## HVO_2690 (GFO family oxidoreductase) in Haloferax volcanii

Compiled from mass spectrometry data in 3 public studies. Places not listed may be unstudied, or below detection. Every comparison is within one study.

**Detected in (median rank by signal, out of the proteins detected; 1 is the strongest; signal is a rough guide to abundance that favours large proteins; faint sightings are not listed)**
  cultured cells  #48 of 2100 (2 studies, 14 to 83)

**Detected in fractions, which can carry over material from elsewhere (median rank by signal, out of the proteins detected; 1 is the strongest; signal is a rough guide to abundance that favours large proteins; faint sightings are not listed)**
  cultured cells, soluble fraction  #100 of 2200 (1 study)
  cultured cells, membranes  #220 of 2200 (1 study)